== Protein content of juvenile (postnatal day 14) mouse testis (rows 1–241 of 10617) ==

Whole testes were taken from 14-day-old control mice, lysed and digested, and the peptides were measured by label-free data-independent mass spectrometry. At this age the first wave of spermatogenesis has reached meiotic prophase, so the testis contains Sertoli cells, interstitial cells, spermatogonia and early spermatocytes but no mature sperm.

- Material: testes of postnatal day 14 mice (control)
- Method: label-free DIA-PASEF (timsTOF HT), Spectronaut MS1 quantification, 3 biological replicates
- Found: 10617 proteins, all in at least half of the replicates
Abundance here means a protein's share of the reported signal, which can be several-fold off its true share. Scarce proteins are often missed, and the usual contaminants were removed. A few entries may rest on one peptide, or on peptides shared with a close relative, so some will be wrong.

gene,accession,protein name,abundance (ppm)
Actb,P60710,"Actin, cytoplasmic 1",11000
H4c1,P62806,Histone H4,11000
Eef1a1,P10126,Elongation factor 1-alpha 1,9800
H2ac4/H2ac6/H2ac7/…,C0HKE1,Histone H2A type 1-B,6700
H2bc7,P10853,Histone H2B type 1-F/J/L,5700
Kxd1,E9QNP0,Ubiquitin-60S ribosomal protein L40,5200
H3c1,P68433,Histone H3.1,5000
Hnrnpa2b1,O88569,Heterogeneous nuclear ribonucleoproteins A2/B1,4300
Tuba1b,P05213,Tubulin alpha-1B chain,4200
Hspa8,P63017,Heat shock cognate 71 kDa protein,4000
Ywhaz,P63101,14-3-3 protein zeta/delta,4000
Gstm2,P15626,Glutathione S-transferase Mu 2,3600
Trap1,Q9CQN1,"Heat shock protein 75 kDa, mitochondrial",3300
Eno1,P17182,Alpha-enolase,3200
Ywhab,Q9CQV8,14-3-3 protein beta/alpha,3200
Gapdh,P16858,Glyceraldehyde-3-phosphate dehydrogenase,3000
Hsp90ab1,P11499,Heat shock protein HSP 90-beta,3000
Ran,P62827,GTP-binding nuclear protein Ran,2900
Pkm,P52480,Pyruvate kinase PKM,2900
Ppia,P17742,Peptidyl-prolyl cis-trans isomerase A,2900
Prdx1,P35700,Peroxiredoxin-1,2800
Ldhb,P16125,L-lactate dehydrogenase B chain,2800
Calm1/Calm2/Calm3,P0DP26,Calmodulin-1,2700
Gstm1,P10649,Glutathione S-transferase Mu 1,2700
Hspe1,Q64433,"10 kDa heat shock protein, mitochondrial",2700
Tubb4b,P68372,Tubulin beta-4B chain,2600
Sh3d21,Q7TSG5,SH3 domain-containing protein 21,2500
H1-3,P43277,Histone H1.3,2500
Hsp90b1,P08113,Endoplasmin,2400
Cfl1,P18760,Cofilin-1,2400
Pdia3,P27773,Protein disulfide-isomerase A3,2400
Pebp1,P70296,Phosphatidylethanolamine-binding protein 1,2300
Hnrnpd,Q60668,Heterogeneous nuclear ribonucleoprotein D0,2200
Aldoa,P05064,Fructose-bisphosphate aldolase A,2200
Acta2,P62737,"Actin, aortic smooth muscle",2100
Ncl,P09405,Nucleolin,2100
Tuba3a,P05214,Tubulin alpha-3 chain,2100
Tubb5,P99024,Tubulin beta-5 chain,2000
Hnrnpab,Q99020,Heterogeneous nuclear ribonucleoprotein A/B,1800
Sod1,P08228,Superoxide dismutase [Cu-Zn],1800
Hspa5,P20029,Endoplasmic reticulum chaperone BiP,1800
Gsta4,P24472,Glutathione S-transferase A4,1800
Akr1b1,P45376,Aldo-keto reductase family 1 member B1,1800
Ywhae,P62259,14-3-3 protein epsilon,1700
Aldh2,P47738,"Aldehyde dehydrogenase, mitochondrial",1700
Hsp90aa1,P07901,Heat shock protein HSP 90-alpha,1700
Hnrnpf,Q9Z2X1,Heterogeneous nuclear ribonucleoprotein F,1700
Pfn1,P62962,Profilin-1,1700
Cycs,P62897,"Cytochrome c, somatic",1700
Prdx6,Q6GT24,Peroxiredoxin-6,1700
Serpina1b,P22599,Alpha-1-antitrypsin 1-2,1700
Thyn1,Q91YJ3,Thymocyte nuclear protein 1,1600
Dync2h1,Q45VK7,Cytoplasmic dynein 2 heavy chain 1,1600
Hnrnpa3,Q8BG05,Heterogeneous nuclear ribonucleoprotein A3,1500
Ahsg,P29699,Alpha-2-HS-glycoprotein,1500
Hnrnpk,P61979,Heterogeneous nuclear ribonucleoprotein K,1500
Calr,P14211,Calreticulin,1500
Stmn1,P54227,Stathmin,1500
P4hb,P09103,Protein disulfide-isomerase,1400
Nme1,P15532,Nucleoside diphosphate kinase A,1400
Eif5a,P63242,Eukaryotic translation initiation factor 5A-1,1400
Npm1,Q61937,Nucleophosmin,1400
Ybx2,B2RUF0,Y box protein 2,1400
Eef2,P58252,Elongation factor 2,1300
Atp1b3,P97370,Sodium/potassium-transporting ATPase subunit beta-3,1300
Ywhaq,P68254,14-3-3 protein theta,1300
Ptpn23,Q6PB44,Tyrosine-protein phosphatase non-receptor type 23,1300
Hbb-y,Q9CR49,Globin b1,1300
Tubg1,P83887,Tubulin gamma-1 chain,1300
Mdh2,P08249,"Malate dehydrogenase, mitochondrial",1300
Hnrnpa1,P49312,Heterogeneous nuclear ribonucleoprotein A1,1300
Lgals1,P16045,Galectin-1,1300
Atp5f1b,P56480,"ATP synthase F(1) complex catalytic subunit beta, mitochondrial",1200
Prdx5,P99029,"Peroxiredoxin-5, mitochondrial",1200
Vcp,Q01853,Transitional endoplasmic reticulum ATPase,1200
Ahcy,P50247,Adenosylhomocysteinase,1200
Mif,P34884,Macrophage migration inhibitory factor,1200
Txn,P10639,Thioredoxin,1200
Prdx2,Q61171,Peroxiredoxin-2,1200
Aldh1a1,P24549,Aldehyde dehydrogenase 1A1,1200
Pgam1,Q9DBJ1,Phosphoglycerate mutase 1,1200
Hadh,Q61425,"Hydroxyacyl-coenzyme A dehydrogenase, mitochondrial",1100
Rps20,P60867,Small ribosomal subunit protein uS10,1100
Rps3,P62908,Small ribosomal subunit protein uS3,1100
Uchl1,Q9R0P9,Ubiquitin carboxyl-terminal hydrolase isozyme L1,1100
Tubb3,Q9ERD7,Tubulin beta-3 chain,1100
Hmgb2,P30681,High mobility group protein B2,1100
H3f4,A0A8I4SYN6,Histone H3,1100
Hmgb1,A0A0J9YUZ4,High mobility group protein B1,1100
Cs,Q9CZU6,"Citrate synthase, mitochondrial",1100
Hnrnpu,Q8VEK3,Heterogeneous nuclear ribonucleoprotein U,1100
Fus,P56959,RNA-binding protein FUS,1100
Nme2,Q01768,Nucleoside diphosphate kinase B,1100
Rab11b,P46638,Ras-related protein Rab-11B,1100
Ppib,P24369,Peptidyl-prolyl cis-trans isomerase B,1100
Cct8,P42932,T-complex protein 1 subunit theta,1100
Cct4,P80315,T-complex protein 1 subunit delta,1000
Cnot4,A0A0R4J1K1,CCR4-NOT transcription complex subunit 4,1000
Pcyt1a,P49586,Choline-phosphate cytidylyltransferase A,1000
Taldo1,Q93092,Transaldolase,1000
Tpt1,P63028,Translationally-controlled tumor protein,1000
Baz2a,E9Q374,Bromodomain adjacent to zinc finger domain protein 2A,1000
Irgq,Q8VIM9,Immunity-related GTPase family Q protein,990
Arf1,P84078,ADP-ribosylation factor 1,980
Mdh1,P14152,"Malate dehydrogenase, cytoplasmic",980
Gfus,P23591,GDP-L-fucose synthase,970
Rps19,Q9CZX8,Small ribosomal subunit protein eS19,970
Rps18,P62270,Small ribosomal subunit protein uS13,960
Eif4a2,P10630,Eukaryotic initiation factor 4A-II,950
Basp1,Q91XV3,Brain acid soluble protein 1,950
Eef1b,O70251,Elongation factor 1-beta,940
Srsf1,Q6PDM2,Serine/arginine-rich splicing factor 1,930
Gstm6,O35660,Glutathione S-transferase Mu 6,920
Phgdh,Q61753,D-3-phosphoglycerate dehydrogenase,920
Cct6a,Q52KG9,"Chaperonin containing Tcp1, subunit 6a (Zeta)",920
Tpm1,P58771,Tropomyosin alpha-1 chain,900
Rplp0,P14869,Large ribosomal subunit protein uL10,900
Rpl10a,A0A3B2WBL1,Ribosomal protein,900
Vim,P20152,Vimentin,900
Rpl11,Q9CXW4,Large ribosomal subunit protein uL5,890
Hspd1,P63038,"60 kDa heat shock protein, mitochondrial",890
Aco2,Q99KI0,"Aconitate hydratase, mitochondrial",880
Idh1,O88844,Isocitrate dehydrogenase [NADP] cytoplasmic,880
Gstm7,Q80W21,Glutathione S-transferase Mu 7,880
Rhox8,Q6VSS7,Reproductive homeobox 8,870
Tkt,P40142,Transketolase,870
Lrsam1,Q80ZI6,E3 ubiquitin-protein ligase LRSAM1,870
Ttr,P07309,Transthyretin,870
Ces1c,P23953,Carboxylesterase 1C,860
Cct5,P80316,T-complex protein 1 subunit epsilon,860
Fkbp4,P30416,Peptidyl-prolyl cis-trans isomerase FKBP4,860
Tubb6,Q922F4,Tubulin beta-6 chain,850
Rbbp7,Q60973,Histone-binding protein RBBP7,850
Taf1,Q80UV9,Transcription initiation factor TFIID subunit 1,840
Slmap,Q3URD3,Sarcolemmal membrane-associated protein,840
Rplp2,P99027,Large ribosomal subunit protein P2,840
Rap1gds1,A0A0G2JGC8,Rap1 GTPase-GDP dissociation stimulator 1,830
Dmd,P11531,Dystrophin,830
Snrpb,P27048,Small nuclear ribonucleoprotein-associated protein B,820
Hba-a1,Q91VB8,Alpha globin 1,800
Hnrnph2,P70333,Heterogeneous nuclear ribonucleoprotein H2,800
Paip1,Q8VE62,Polyadenylate-binding protein-interacting protein 1,790
Eef1g,Q9D8N0,Elongation factor 1-gamma,790
H2ac21,Q64522,Histone H2A type 2-B,790
Pdia4,P08003,Protein disulfide-isomerase A4,790
Ptma,P26350,Prothymosin alpha,790
Rdx,P26043,Radixin,780
Prmt1,Q9JIF0,Protein arginine N-methyltransferase 1,780
Hint1,P70349,Adenosine 5'-monophosphoramidase HINT1,770
Psma8,Q9CWH6,Proteasome subunit alpha type-8,770
Hadhb,Q99JY0,"Trifunctional enzyme subunit beta, mitochondrial",760
Suclg1,Q9WUM5,"Succinate--CoA ligase [ADP/GDP-forming] subunit alpha, mitochondrial",760
Ldha,A0A1B0GSX0,L-lactate dehydrogenase,760
Add3,A0A494B9K4,Gamma-adducin,760
Cct2,P80314,T-complex protein 1 subunit beta,750
Nasp,B1AU75,Nuclear autoantigenic sperm protein,750
Hpx,Q91X72,Hemopexin,750
Sarnp,Q9D1J3,SAP domain-containing ribonucleoprotein,750
Srsf2,Q62093,Serine/arginine-rich splicing factor 2,750
Serpinh1,P19324,Serpin H1,740
Crybg3,A0A338P6N4,Beta/gamma crystallin domain-containing protein 3,730
Psmb6,Q60692,Proteasome subunit beta type-6,730
Stip1,Q60864,Stress-induced-phosphoprotein 1,730
Trim28,Q62318,Transcription intermediary factor 1-beta,720
Tpm3,E9Q7Q3,Tropomyosin alpha-3 chain,710
H1-1,P43275,Histone H1.1,710
Pcbp2,Q61990,Poly(rC)-binding protein 2,710
Postn,Q62009,Periostin,700
Cbx3,P23198,Chromobox protein homolog 3,700
Rps16,P14131,Small ribosomal subunit protein uS9,700
Ap1ar,E9PYF7,AP1AR,700
Smarcc2,Q6PDG5,SWI/SNF complex subunit SMARCC2,700
Gsta3,P30115,Glutathione S-transferase A3,690
Inpp1,P49442,Inositol polyphosphate 1-phosphatase,680
Srsf7,Q8BL97,Serine/arginine-rich splicing factor 7,680
Hnrnpdl,D3YTQ3,Heterogeneous nuclear ribonucleoprotein D-like,680
Atp5f1a,Q03265,"ATP synthase F(1) complex subunit alpha, mitochondrial",680
Alad,P10518,Delta-aminolevulinic acid dehydratase,670
Manf,Q9CXI5,Mesencephalic astrocyte-derived neurotrophic factor,670
Pcbp1,P60335,Poly(rC)-binding protein 1,670
Cacybp,Q9CXW3,Calcyclin-binding protein,670
Serpina1c,Q00896,Alpha-1-antitrypsin 1-3,660
Dnpep,Q9Z2W0,Aspartyl aminopeptidase,660
H2az1/H2az2,P0C0S6,Histone H2A.Z,660
Ldhc,P00342,L-lactate dehydrogenase C chain,660
Gdi2,Q61598,Rab GDP dissociation inhibitor beta,660
Ywhag,P61982,14-3-3 protein gamma,660
Gnb2,P62880,Guanine nucleotide-binding protein G(I)/G(S)/G(T) subunit beta-2,650
Ptbp1,P17225,Polypyrimidine tract-binding protein 1,650
Hmgcs2,P54869,"Hydroxymethylglutaryl-CoA synthase, mitochondrial",650
Psma6,Q9QUM9,Proteasome subunit alpha type-6,650
Dstn,Q9R0P5,Destrin,650
Rps7,P62082,Small ribosomal subunit protein eS7,650
Tex101,Q9JMI7,Testis-expressed protein 101,650
Bcat2,O35855,"Branched-chain-amino-acid aminotransferase, mitochondrial",650
Hyou1,Q9JKR6,Hypoxia up-regulated protein 1,640
Rps5,P97461,Small ribosomal subunit protein uS7,640
Marcks,P26645,Myristoylated alanine-rich C-kinase substrate,640
Ppt1,O88531,Palmitoyl-protein thioesterase 1,640
St13,Q99L47,Hsc70-interacting protein,640
Tmem114,Q9D563,Transmembrane protein 114,640
Cct7,P80313,T-complex protein 1 subunit eta,640
Ranbp1,P34022,Ran-specific GTPase-activating protein,640
Rpsa,P14206,Small ribosomal subunit protein uS2,640
Vapa,Q9WV55,Vesicle-associated membrane protein-associated protein A,630
Psma5,Q9Z2U1,Proteasome subunit alpha type-5,630
Anp32a,O35381,Acidic leucine-rich nuclear phosphoprotein 32 family member A,630
Pgd,Q9DCD0,"6-phosphogluconate dehydrogenase, decarboxylating",630
Etfa,Q99LC5,"Electron transfer flavoprotein subunit alpha, mitochondrial",630
Slc25a5,P51881,ADP/ATP translocase 2,630
Serpinb6,Q60854,Serpin B6,630
Me1,P06801,NADP-dependent malic enzyme,630
Prkcsh,O08795,Glucosidase 2 subunit beta,620
Calu,O35887,Calumenin,620
Eef1d,Q80T06,Elongation factor 1-delta,620
Canx,P35564,Calnexin,620
Rps12,P63323,Small ribosomal subunit protein eS12,620
Arhgdia,Q99PT1,Rho GDP-dissociation inhibitor 1,620
Tpp2,Q64514,Tripeptidyl-peptidase 2,610
Rpl22,P67984,Large ribosomal subunit protein eL22,610
Tfg,Q9Z1A1,TFG protein,610
Atic,Q9CWJ9,Bifunctional purine biosynthesis protein ATIC,610
Srsf3,P84104,Serine/arginine-rich splicing factor 3,610
Hspa4,Q3U2G2,Heat shock 70 kDa protein 4,600
H1-4,P43274,Histone H1.4,600
Ssb,P32067,Lupus La protein homolog,600
Tpi1,P17751,Triosephosphate isomerase,590
Gm49804,A0A3B2W864,"Predicted gene, 49804",590
Rps2,P25444,Small ribosomal subunit protein uS5,590
Rps10,P63325,Small ribosomal subunit protein eS10,580
Tpd52l2,Q9CYZ2,Tumor protein D54,580
Psma1,Q9R1P4,Proteasome subunit alpha type-1,580
Ddx39b,Q9Z1N5,Spliceosome RNA helicase Ddx39b,580
Rpl18,P35980,Large ribosomal subunit protein eL18,580
Prdx4,O08807,Peroxiredoxin-4,580
Anxa5,P48036,Annexin A5,580
Nap1l1,P28656,Nucleosome assembly protein 1-like 1,580
Ctsd,P18242,Cathepsin D,580
Park7,Q99LX0,Parkinson disease protein 7 homolog,580
Rpl4,Q9D8E6,Large ribosomal subunit protein uL4,570
Acaa2,Q8BWT1,"3-ketoacyl-CoA thiolase, mitochondrial",570

Histones H4, H2A, H2B and H3 are prominent, as expected for a tissue rich in dividing germ cells. Several glutathione S-transferases (Gstm1, Gstm2, Gsta4) are also abundant.